## Sus scrofa Developmentally regulated GTP binding protein 2 (DRG2)

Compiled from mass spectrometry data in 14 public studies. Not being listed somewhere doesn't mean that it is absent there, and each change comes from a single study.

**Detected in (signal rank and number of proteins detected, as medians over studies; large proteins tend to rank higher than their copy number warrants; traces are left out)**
- granulosa cells — no. 870 of 3100 (1 study)
- liver — no. 1200 of 5600 (1 study)
- pancreas — no. 1200 of 6500 (2 studies, 1100 to 1400)
- pancreatic ductal organoids — no. 1700 of 8300 (1 study)
- skeletal muscle — no. 1400 of 3000 (1 study)
- jejunum — no. 1600 of 3500 (1 study)
- kidney — no. 1900 of 3300 (1 study)
- ileum — no. 1900 of 3300 (1 study)
- longissimus dorsi muscle — no. 2400 of 5100 (1 study)
- caudate nucleus — no. 2500 of 5100 (1 study)
- anterior pituitary cells — no. 3000 of 6400 (1 study)
- proximal colon — no. 2300 of 3500 (1 study)
- lung — no. 2700 of 4600 (1 study)
- endometrium — no. 3000 of 5100 (1 study)
- cerebral cortex — no. 3000 of 4600 (1 study)
- lung — no. 3500 of 6100 (1 study)

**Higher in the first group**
- longissimus dorsi muscle of large-body Lijiang pigs; 6 months vs 0 months old, large-body Lijiang pigs: 1.6× (n=3)
- longissimus dorsi muscle of small-body Lijiang pigs; 6 months vs 0 months old, small-body Lijiang pigs: 1.7× (n=3)